Homo sapiens cDNA FLJ58012, moderately similar to Eukaryotic initiation factor 4A-I (B4DKP9)

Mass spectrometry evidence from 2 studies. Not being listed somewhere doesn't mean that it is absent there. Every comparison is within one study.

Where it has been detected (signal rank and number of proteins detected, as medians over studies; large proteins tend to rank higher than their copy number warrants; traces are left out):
• MAST109 cells; no. 250 of 8700 (1 study)
• Mast97 cells; no. 270 of 8700 (1 study)
• KCNR cells; no. 400 of 8700 (1 study)
• SEM cells; no. 1000 of 8100 (1 study)